# Probable transcriptional regulator (PA3341), Pseudomonas aeruginosa [Q9HYQ4]

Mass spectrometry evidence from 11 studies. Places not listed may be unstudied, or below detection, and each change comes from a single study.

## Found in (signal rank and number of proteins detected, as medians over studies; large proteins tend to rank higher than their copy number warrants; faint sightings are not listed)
• cultured cells (Pseudomonas aeruginosa with Pseudomonas phage WCHPA-P1) — #790 of 3400 (1 study)
• cultured cells — #1100 of 2800 (9 studies, middle half 910 to 1400)
• cultured cells (Pseudomonas aeruginosa with Pseudomonas phage phiKZ) — #1700 of 3000 (2 studies, 1400 to 2000)
• intracellular in epithelial cells (Pseudomonas aeruginosa with Homo sapiens) — #2100 of 4200 (1 study)

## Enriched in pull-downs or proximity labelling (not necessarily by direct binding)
• streptavidin enrichments of D3 probe-labelled proteins from Pseudomonas aeruginosa PAO1 cells; 100 µM D3 probe enrichment vs DMSO: 2.1-fold (n=4)